# Rhizobium favelukesii pheT – Phenylalanine--tRNA ligase beta subunit

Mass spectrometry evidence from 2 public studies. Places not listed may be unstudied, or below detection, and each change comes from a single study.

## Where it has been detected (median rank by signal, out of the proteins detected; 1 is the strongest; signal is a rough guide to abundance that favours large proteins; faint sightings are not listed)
- cultured cells; rank 610 of 3300 (1 study)

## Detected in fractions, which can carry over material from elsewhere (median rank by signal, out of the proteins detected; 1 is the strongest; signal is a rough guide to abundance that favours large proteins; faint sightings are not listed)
- cultured cells, cytosol; rank 130 of 1800 (1 study)
- cultured cells, membranes; rank 360 of 2800 (1 study)